== PF3D7_0425100 (Uncharacterized protein) in Plasmodium falciparum ==

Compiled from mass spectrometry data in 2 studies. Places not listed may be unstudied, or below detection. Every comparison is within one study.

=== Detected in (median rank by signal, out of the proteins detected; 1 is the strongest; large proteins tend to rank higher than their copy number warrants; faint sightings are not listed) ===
- gametocytes	rank 2800 of 4700 (1 study)
- cultured cells	rank 2800 of 4100 (1 study)
- asexual blood stage (Plasmodium falciparum with Homo sapiens)	rank 3700 of 5900 (1 study)